Alpha/beta hydrolase domain-containing protein 17B (Abhd17b), Rattus norvegicus

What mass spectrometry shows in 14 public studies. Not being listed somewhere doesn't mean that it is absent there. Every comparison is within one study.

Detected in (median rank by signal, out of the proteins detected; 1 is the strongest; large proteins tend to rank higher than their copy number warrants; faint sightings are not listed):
  INS-1E cells  rank 2300 of 10000 (1 study)
  oligodendrocyte precursor cells  rank 1800 of 3400 (1 study)
  neurointermediate lobe of pituitary  rank 2900 of 7400 (2 studies, 2400 to 3400)
  frontal cortex  rank 3000 of 6700 (1 study)
  spinal cord  rank 3000 of 5500 (2 studies, 2200 to 3800)
  hippocampus  rank 3400 of 6400 (4 studies, 2900 to 4100)
  brain  rank 3400 of 6100 (2 studies, 2700 to 4200)

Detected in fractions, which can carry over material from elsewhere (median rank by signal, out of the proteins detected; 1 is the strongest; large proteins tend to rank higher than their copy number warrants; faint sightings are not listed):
  brain, synaptic vesicles  rank 450 of 3200 (1 study)
  INS-1E cells, membranes  rank 1200 of 9300 (1 study)

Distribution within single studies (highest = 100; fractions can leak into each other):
  fractions of INS-1E cells: membranes 100, whole 46, nucleus 27, cytoplasm 6

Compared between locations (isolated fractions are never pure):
  Rattus norvegicus INS-1E cells | cytoplasm vs total lysate | 11× lower (n=3)
  Rattus norvegicus INS-1E cells | membrane fraction vs total lysate | 1.8× higher (n=3)
  Rattus norvegicus INS-1E cells | nucleus vs total lysate | 1.7× lower (n=3)